Title: rplV 50S ribosomal protein L22, Rhizobium favelukesii

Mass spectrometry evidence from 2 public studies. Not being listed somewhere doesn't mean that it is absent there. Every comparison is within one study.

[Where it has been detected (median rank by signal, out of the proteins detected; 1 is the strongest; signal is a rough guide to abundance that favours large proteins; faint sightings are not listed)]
* cultured cells — no. 160 of 3300 (1 study)

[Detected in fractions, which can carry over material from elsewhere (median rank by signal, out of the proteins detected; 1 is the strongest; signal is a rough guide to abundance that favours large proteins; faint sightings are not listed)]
* cultured cells, membranes — no. 31 of 2800 (1 study)
* cultured cells, cytosol — no. 250 of 1800 (1 study)